# GLYMA_15G038100 – Triose-phosphate isomerase, Glycine max

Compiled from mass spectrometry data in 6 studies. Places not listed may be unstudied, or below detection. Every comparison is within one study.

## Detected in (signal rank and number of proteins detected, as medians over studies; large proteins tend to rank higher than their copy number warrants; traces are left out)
* root | no. 160 of 5500 (1 study)
* leaf | no. 99 of 1800 (3 studies, 71 to 150)
* tofu | no. 150 of 1300 (1 study)
* leaf (Glycine max with Tetranychus urticae) | no. 150 of 840 (1 study)
* miso (microbial community with Glycine max) | no. 220 of 1200 (1 study)
* radicle | no. 370 of 3100 (1 study)

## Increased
* low phosphate vs high phosphate — first trifoliate leaves of soybean (Williams 82) seedlings grown hydroponically — 2.1× (n=3)